# Nuclear export mediator factor (NEMF) in Sus scrofa

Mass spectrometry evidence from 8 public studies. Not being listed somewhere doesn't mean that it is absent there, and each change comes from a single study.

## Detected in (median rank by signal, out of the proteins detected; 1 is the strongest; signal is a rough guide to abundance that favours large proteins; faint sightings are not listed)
• pituitary gland	rank 1200 of 6400 (1 study)
• pancreas	rank 1800 of 6500 (2 studies, 1700 to 1800)
• pancreatic ductal organoids	rank 2900 of 8300 (1 study)
• granulosa cells	rank 2400 of 4300 (1 study)
• anterior pituitary cells	rank 3400 of 6400 (1 study)
• liver	rank 3500 of 5600 (1 study)
• caudate nucleus	rank 3300 of 5100 (1 study)